== PA5291 (Probable choline transporter), Pseudomonas aeruginosa ==

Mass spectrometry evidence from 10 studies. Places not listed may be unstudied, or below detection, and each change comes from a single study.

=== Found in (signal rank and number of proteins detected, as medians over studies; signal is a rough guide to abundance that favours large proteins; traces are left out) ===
* cultured cells (Pseudomonas aeruginosa with Pseudomonas phage WCHPA-P1); rank 320 of 3400 (1 study)
* cultured cells (Pseudomonas aeruginosa with Pseudomonas phage phiKZ); rank 1300 of 3000 (2 studies, 1200 to 1400)
* cultured cells; rank 1300 of 3000 (8 studies, middle half 1200 to 1500)
* intracellular in epithelial cells (Pseudomonas aeruginosa with Homo sapiens); rank 2800 of 4200 (1 study)

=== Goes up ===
* carbenicillin (4 h) vs untreated 4 h control [Pseudomonas aeruginosa clinical isolate LESB58 grown in cation-adjusted Mueller-Hinton broth]: 2.7× (n=4)
* oxaborole-resistant mutant 7 vs wild type [Pseudomonas aeruginosa cultured in LB medium to early stationary phase]: 1.6× (n=4)
* oxaborole-resistant mutant 10 vs wild type [Pseudomonas aeruginosa cultured in LB medium to early stationary phase]: 1.9× (n=4)
* oxaborole-resistant mutant 11 vs wild type [Pseudomonas aeruginosa cultured in LB medium to early stationary phase]: 1.5× (n=4)